# glk, Glucokinase in Staphylococcus aureus [A0A0H2XFM4]

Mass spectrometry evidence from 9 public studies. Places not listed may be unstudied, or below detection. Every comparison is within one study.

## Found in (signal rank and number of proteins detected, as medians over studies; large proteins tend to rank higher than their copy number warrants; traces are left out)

- cultured cells: #390 of 1300 (9 studies, middle half 310 to 440)

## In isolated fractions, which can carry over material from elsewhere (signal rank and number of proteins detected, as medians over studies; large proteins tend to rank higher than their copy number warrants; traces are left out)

- cultured cells, culture medium: #410 of 1400 (1 study)

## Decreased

- growth in milk vs growth on bovine serum, in Staphylococcus aureus JE2 (MRSA) cultures grown on agar: 1.7× (n=5)